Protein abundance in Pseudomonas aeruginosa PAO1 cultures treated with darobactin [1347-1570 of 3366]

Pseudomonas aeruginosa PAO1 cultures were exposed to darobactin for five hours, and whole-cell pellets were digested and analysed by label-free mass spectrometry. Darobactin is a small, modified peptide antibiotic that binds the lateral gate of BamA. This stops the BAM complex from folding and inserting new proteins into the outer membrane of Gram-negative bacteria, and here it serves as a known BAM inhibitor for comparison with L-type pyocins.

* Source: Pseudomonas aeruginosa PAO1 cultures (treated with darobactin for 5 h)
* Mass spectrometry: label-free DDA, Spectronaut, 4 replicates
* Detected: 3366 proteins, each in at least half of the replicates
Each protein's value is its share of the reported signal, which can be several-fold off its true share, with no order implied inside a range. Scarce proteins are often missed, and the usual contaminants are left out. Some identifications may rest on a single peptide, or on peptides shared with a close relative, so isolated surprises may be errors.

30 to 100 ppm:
* amrZ Transcription factor AmrZ
* arnA Bifunctional polymyxin resistance protein ArnA
* arnC Undecaprenyl-phosphate 4-deoxy-4-formamido-L-arabinose transferase
* aroE Shikimate dehydrogenase (NADP(+))
* bamE Outer membrane protein assembly factor BamE
* blc Outer membrane lipoprotein Blc
* ccmE Cytochrome c-type biogenesis protein CcmE
* ccoP1 Cbb3-type cytochrome c oxidase subunit
* cheR1 Chemotaxis protein methyltransferase 1
* cmoA Carboxy-S-adenosyl-L-methionine synthase
* cmoB tRNA U34 carboxymethyltransferase
* coaE Dephospho-CoA kinase
* cobN Aerobic cobaltochelatase subunit CobN
* coq7 3-demethoxyubiquinol 3-hydroxylase
* cyoB Cytochrome bo(3) ubiquinol oxidase subunit 1
* dapF Diaminopimelate epimerase
* dauB NAD(P)H-dependent anabolic L-arginine dehydrogenase DauB
* dctA2 C4-dicarboxylate transport protein 2
* dnaB Replicative DNA helicase
* dnaQ DNA polymerase III subunit epsilon
* dsbD1 Thiol:disulfide interchange protein DsbD 1
* dsbG Thiol:disulfide interchange protein DsbG
* dsdA Probable D-serine dehydratase
* era GTPase Era
* erdR Response regulator ErdR
* estA Esterase EstA
* exsD Transcriptional antiactivator ExsD
* fdnG Formate dehydrogenase-O, major subunit
* fimU Type II secretion system protein H
* flgE Flagellar hook protein FlgE
* fliF Flagellar M-ring protein
* folC Dihydrofolate synthase/folylpolyglutamate synthase
* fptA Fe(3+)-pyochelin receptor
* ftsI Peptidoglycan D,D-transpeptidase FtsI
* gbt Glycine betaine transmethylase
* glpK1 Glycerol kinase 1
* gltB Glutamate synthase large chain
* gltD Glutamate synthase small chain
* glyA1 Serine hydroxymethyltransferase 1
* gmd GDP-mannose 4,6-dehydratase
* gmhA Phosphoheptose isomerase
* hcnA Hydrogen cyanide synthase subunit HcnA
* hemA Glutamyl-tRNA reductase
* hemE Uroporphyrinogen decarboxylase
* hemF Oxygen-dependent coproporphyrinogen-III oxidase
* impA Immunomodulating metalloprotease
* inh Proteinase inhibitor
* kefB Glutathione-regulated potassium-efflux system protein KefB
* leuD 3-isopropylmalate dehydratase small subunit
* lipB Octanoyltransferase
* miaB tRNA-2-methylthio-N(6)-dimethylallyladenosine synthase
* moaC Cyclic pyranopterin monophosphate synthase
* moeB Molybdopterin biosynthesis MoeB protein
* mpl UDP-N-acetylmuramate--L-alanyl-gamma-D-glutamyl-meso-2,6-diaminoheptandioate ligase
* mtnA Methylthioribose-1-phosphate isomerase
* mtnB Methylthioribulose-1-phosphate dehydratase
* murU N-acetylmuramate alpha-1-phosphate uridylyltransferase
* napF Ferredoxin-type protein NapF
* nnrD Bifunctional NAD(P)H-hydrate repair enzyme
* nrdJb ribonucleoside-diphosphate reductase
* nudJ Phosphatase NudJ
* nuoA2 NADH-quinone oxidoreductase subunit A 2
* opdP Glycine-glutamate dipeptide porin OpdP
* opmQ Pyoverdine export outer membrane protein OpmQ
* oprC Copper transport outer membrane porin OprC
* orn Oligoribonuclease
* PA0066 Gamma carbonic anhydrase family protein
* PA0127 Water stress and hypersensitive response domain-containing protein
* PA0158 Probable Resistance-Nodulation-Cell Division (RND) efflux transporter
* PA0200 DUF3079 domain-containing protein
* PA0328 Autotransporter domain-containing protein
* PA0335 Histidinol-phosphatase
* PA0352 Probable transporter
* PA0354 Uncharacterized protein
* PA0419 Ribosomal RNA small subunit methyltransferase E
* PA0496 Carboxyltransferase domain-containing protein
* PA0536 TPM domain-containing protein
* PA0562 Probable hydrolase
* PA0622 Probable bacteriophage protein
* PA0623 Probable bacteriophage protein
* PA0741 NAD(P)-binding domain-containing protein
* PA0838 Glutathione peroxidase
* PA0902 Aromatic amino acid beta-eliminating lyase/threonine aldolase domain-containing protein
* PA0919 Bacterial virulence domain-containing protein
* PA0946 DUF2066 domain-containing protein
* PA0968 Thioesterase domain-containing protein
* PA1043 Collagen-like protein
* PA1090 MobA-like NTP transferase domain-containing protein
* PA1110 Dual-specificity RNA pseudouridine synthase RluF
* PA1204 NAD(P)H-dependent FMN reductase PA1204
* PA1206 DUF1857 family protein
* PA1228 Uncharacterized protein
* PA1244 LasR-specific antiactivator QslA domain-containing protein
* PA1245 Uncharacterized protein
* PA1304 Probable oligopeptidase
* PA1315 Probable transcriptional regulator
* PA1340 Amino acid ABC transporter membrane protein
* PA1377 N-acetyltransferase domain-containing protein
* PA1463 CheW-like domain-containing protein
* PA1526 Probable transcriptional regulator
* PA1551 Probable ferredoxin
* PA1576 Probable 3-hydroxyisobutyrate dehydrogenase
* PA1641 Lipoprotein
* PA1662 Probable ClpA/B-type protease
* PA1748 Probable enoyl-CoA hydratase/isomerase
* PA1752 2-dehydropantoate 2-reductase
* PA1840 DUF1883 domain-containing protein
* PA1880 Probable oxidoreductase
* PA1889 Lipoprotein
* PA1914 DUF2599 domain-containing protein
* PA1964 Probable ATP-binding component of ABC transporter
* PA1994 Glycolipid-binding domain-containing protein
* PA2002 Short-chain fatty acid transporter
* PA2034 Methyltransferase domain-containing protein
* PA2114 Probable major facilitator superfamily (MFS) transporter
* PA2317 Probable oxidoreductase
* PA2321 Gluconokinase
* PA2404 Thiamine pyrophosphate-binding protein
* PA2441 Uncharacterized protein
* PA2528 Probable Resistance-Nodulation-Cell Division (RND) efflux membrane fusion protein
* PA2530 Metalloprotease TldD/E C-terminal domain-containing protein
* PA2534 Probable transcriptional regulator
* PA2557 Probable AMP-binding enzyme
* PA2566 FAD/NAD(P)-binding domain-containing protein
* PA2581 Lipoprotein
* PA2613 Replication-associated recombination protein A
* PA2732 type I site-specific deoxyribonuclease
* PA2734 Restriction endonuclease subunit S
* PA2800 VacJ family lipoprotein
* PA2813 Probable glutathione S-transferase
* PA2820 Uncharacterized protein
* PA2906 Probable oxidoreductase
* PA2972 7-methyl-GTP pyrophosphatase
* PA3023 Probable lipid kinase YegS-like
* PA3038 Probable porin
* PA3046 DUF469 domain-containing protein
* PA3047 Probable D-alanyl-D-alanine carboxypeptidase
* PA3128 Probable short-chain dehydrogenase
* PA3310 Phosphoethanolamine--lipid A transferase
* PA3317 Outer membrane lipoprotein
* PA3331 Cytochrome P450
* PA3469 Bacterial bifunctional deaminase-reductase C-terminal domain-containing protein
* PA3533 Glutaredoxin
* PA3538 Probable ATP-binding component of ABC transporter
* PA3539 UPF0246 protein PA3539
* PA3615 AMP nucleosidase
* PA3628 S-formylglutathione hydrolase
* PA3664 ArsC family reductase
* PA3675 DUF4197 domain-containing protein
* PA3717 Peptidyl-prolyl cis-trans isomerase
* PA3768 Probable metallo-oxidoreductase
* PA3827 LPS export ABC transporter permease LptG
* PA3908 Immunity protein 52 domain-containing protein
* PA3924 Probable medium-chain acyl-CoA ligase
* PA3979 DUF1820 family protein
* PA4035 FecR protein domain-containing protein
* PA4180 Probable acetolactate synthase large subunit
* PA4286 BPL/LPL catalytic domain-containing protein
* PA4349 Acyl-CoA dehydrogenase
* PA4500 Dipeptide-binding protein
* PA4505 ABC-type dipeptide transporter
* PA4633 Probable chemotaxis transducer
* PA4675 Probable TonB-dependent receptor
* PA4792 GP-PDE domain-containing protein
* PA4840 SUI1 domain-containing protein
* PA4841 Uncharacterized Nudix hydrolase PA4841
* PA4853 Putative Fis-like DNA-binding protein
* PA4874 Phosphate starvation-inducible protein
* PA4991 Probable FAD-dependent oxidoreductase PA4991
* PA4992 NADP-dependent oxidoreductase domain-containing protein
* PA5001 Glycosyltransferase
* PA5113 DUF3999 domain-containing protein
* PA5153 Amino acid (Lysine/arginine/ornithine/histidine/octopine) ABC transporter periplasmic binding protein
* PA5181 Probable oxidoreductase
* PA5221 Probable FAD-dependent monooxygenase
* PA5252 Probable ATP-binding component of ABC transporter
* PA5340 Lipoprotein
* PA5364 Probable two-component response regulator
* PA5371 HotDog ACOT-type domain-containing protein
* PA5376 Probable ATP-binding component of ABC transporter
* PA5396 Membrane dipeptidase
* PA5442 EAL domain-containing protein
* PA5506 HTH rpiR-type domain-containing protein
* PA5542 Beta-lactamase-related domain-containing protein
* panD Aspartate 1-decarboxylase
* pchR Regulatory protein PchR
* pilB Type IV pilus assembly ATPase PilB
* pilI Protein PilI
* pilR Response regulator protein PilR
* piuC PKHD-type hydroxylase PiuC
* ppgL Periplasmic gluconolactonase, PpgL
* pqsE 2-aminobenzoylacetyl-CoA thioesterase
* psrA Transcriptional regulator PsrA
* pxpA3 5-oxoprolinase subunit A 3
* radA DNA repair protein RadA
* rbsK Ribokinase
* rbsR Ribose operon repressor RbsR
* ribD Riboflavin biosynthesis protein RibD
* rlmJ Ribosomal RNA large subunit methyltransferase J
* rlmL Ribosomal RNA large subunit methyltransferase K/L
* rlmN Dual-specificity RNA methyltransferase RlmN
* rppH RNA pyrophosphohydrolase
* rrmA rRNA methyltransferase
* rsmA Ribosomal RNA small subunit methyltransferase A
* rsmB Ribosomal RNA small subunit methyltransferase B
* rsmI Ribosomal RNA small subunit methyltransferase I
* rtcA RNA 3'-terminal phosphate cyclase
* sltB1 Soluble lytic transglycosylase B
* smpB SsrA-binding protein
* speD S-adenosylmethionine decarboxylase proenzyme
* spoT guanosine-3',5'-bis(diphosphate) 3'-diphosphatase
* spuE Spermidine-binding periplasmic protein SpuE
* thrB Homoserine kinase
* tlpQ Methyl-accepting chemotaxis protein TlpQ
* trmD tRNA (guanine-N(1)-)-methyltransferase
* trpB Tryptophan synthase beta chain
* trpG Anthranilate synthase component 2
* truA tRNA pseudouridine synthase A
* tssA1 Type VI secretion system component TssA1
* vgrG1b Type VI secretion system spike protein VgrG1b
* wbpJ Probable glycosyl transferase WbpJ
* wbpK Probable NAD-dependent epimerase/dehydratase WbpK
* wspR diguanylate cyclase
* xcpY Type II secretion system protein L